# Y39B6A.34 – COA8 family protein Y39B6A.34, mitochondrial in Caenorhabditis elegans [Q8MYM9]

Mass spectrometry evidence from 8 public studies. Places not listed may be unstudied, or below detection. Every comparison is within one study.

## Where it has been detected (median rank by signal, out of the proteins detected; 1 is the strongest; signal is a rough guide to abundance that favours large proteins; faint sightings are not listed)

• young adult  rank 2200 of 4900 (1 study)
• L4 larva  rank 2900 of 6000 (1 study)
• whole body  rank 2800 of 5200 (3 studies, 1300 to 2900)
• whole animal  rank 3400 of 5500 (2 studies, 3000 to 3700)

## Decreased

• UV-B (60 mJ/cm2, 6 h) vs mock treatment — whole L1 larvae of Caenorhabditis elegans (wild type N2) — 1.9× (n=5)
• UV-B (60 mJ/cm2, 6 h) vs mock treatment — whole L1 larvae of Caenorhabditis elegans lin-52(n771) mutants — 1.7× (n=5)
• day 5 vs day 1 of adulthood, wild type — whole adult C. elegans worms — 2.5× (n=4)
• day 15 vs day 1 of adulthood, wild type — whole adult C. elegans worms — 2.6× (n=4)